== Small molecules identified in human urine reference material by LC-MS/MS (positive mode) ==

Human urine from adult smokers and nonsmokers was analysed as part of a panel of human reference materials by nontargeted positive-mode liquid chromatography–tandem mass spectrometry. Compounds were named by matching their fragment spectra to libraries.

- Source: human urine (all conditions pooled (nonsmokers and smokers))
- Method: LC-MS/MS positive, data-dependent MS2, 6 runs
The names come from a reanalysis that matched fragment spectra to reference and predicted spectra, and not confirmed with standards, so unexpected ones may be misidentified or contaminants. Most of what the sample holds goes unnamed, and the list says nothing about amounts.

molecule	runs found in
2,5-Bis(acetylamino)pentanoic acid	6/6
Acetylcitrulline	6/6
Benzoylcarnitine	6/6
Methionine	6/6
N-Acetylcarnosine	6/6
Pantothenic acid	6/6
Phenylacetylglutamine	6/6
Pseudouridine	6/6
Tetrahydroharman-3-carboxylic acid	6/6
Tyrosine	6/6
5,6-Dihydrothymine	5/6
Biopterin	5/6
Glutamine	5/6
Indolelactic acid	5/6
Kynurenine	5/6
N-Acetylcysteine	5/6
N-Formylkynurenine	5/6
N-Methyltyramine sulfate	5/6
pyroGlu-Pro	5/6
Tyrosyl-proline	5/6
Urocanic acid	5/6
Acadesine	4/6
CAR 3:0;DC	4/6
Cysteine	4/6
Dihydrobiopterin	4/6
Enterolactone	4/6
Glutamic acid	4/6
Guanidinosuccinic acid	4/6
N,N'-Diacetylputrescine	4/6
N-Acetylhistidine	4/6
S-Adenosylhomocysteine	4/6
S-Adenosylmethionine	4/6
Uracil	4/6
Aspartylglucosamine	3/6
cyclo(Tyr-Pro)	3/6
Glycocholic acid	3/6
Glycoursodeoxycholic acid	3/6
Hypaphorine	3/6
Indole-3-carboxylic acid	3/6
N-Acetylglutamic acid	3/6
N-Acetylputrescine	3/6
Phosphocholine	3/6
Quinolinic acid	3/6
SDMA	3/6
2-(3-Carboxypropanoylamino)-3-indol-3-ylpropanoic acid	2/6
2-Furoylglycine	2/6
Anserine	2/6
Gabapentin	2/6
Loliolide	2/6
Methionine sulfoxide	2/6
N-Acetylneuraminic acid	2/6
N8-Acetylspermidine	2/6
Nicotinamide riboside	2/6
Phenylacetylglutamic acid	2/6
Phenylacetylglycine	2/6
Quinic acid	2/6

The list is rich in acetylated and conjugated excretion products, such as acetylcitrulline, N-acetylcarnosine, N,N'-diacetylputrescine, phenylacetylglutamine and benzoylcarnitine, as expected for urine. Dietary markers include 2-furoylglycine, which is associated with coffee intake. The runs are repeat analyses of pooled urine materials from smokers and nonsmokers, not of separate individuals.